# Sphingosine 1-phosphate

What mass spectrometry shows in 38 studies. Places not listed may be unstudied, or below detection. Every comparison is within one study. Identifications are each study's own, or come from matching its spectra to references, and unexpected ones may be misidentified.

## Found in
- blood plasma (Homo sapiens); 19 studies
- blood serum (Homo sapiens); 5 studies
- blood serum (Mus musculus); 5 studies
- blood plasma (Mus musculus); 4 studies
- hippocampus (Rattus norvegicus); 2 studies
- right ventricle (Rattus norvegicus); 2 studies
- blood plasma (Rattus norvegicus); 2 studies
- liver (Homo sapiens); 1 study
- urine (Homo sapiens); 1 study
- blood serum (Homo sapiens with Plasmodium falciparum); 1 study
- blood (Homo sapiens); 1 study
- blood plasma (Mus musculus with Plasmodium chabaudi); 1 study
- extensor digitorum longus muscle (Mus musculus); 1 study
- soleus muscle (Mus musculus); 1 study
- gastrocnemius muscle (Rattus norvegicus); 1 study
- heart (Rattus norvegicus); 1 study
- kidney (Rattus norvegicus); 1 study
- lung (Rattus norvegicus); 1 study
- liver (Rattus norvegicus); 1 study
- brown adipose tissue (Rattus norvegicus); 1 study
- white adipose tissue (Rattus norvegicus); 1 study

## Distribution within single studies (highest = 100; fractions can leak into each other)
- Mus musculus: medulla 100, pons 66, cerebellum 55, thalamus 52, down to olfactory bulb 1

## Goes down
- serum of children; Plasmodium falciparum malaria vs before infection: 1.8-fold (n=99)
- liver biopsies from human patients; cirrhosis vs normal liver: 3.2-fold (n=20)

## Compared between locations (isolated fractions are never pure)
- Mus musculus; cerebellum vs cerebral cortex, both 16 weeks old: 6.2-fold higher (n=16)
- brain regions of 92-week-old wild-type C57BL/6N mice; cerebellum vs cerebral cortex: 27-fold higher (n=16)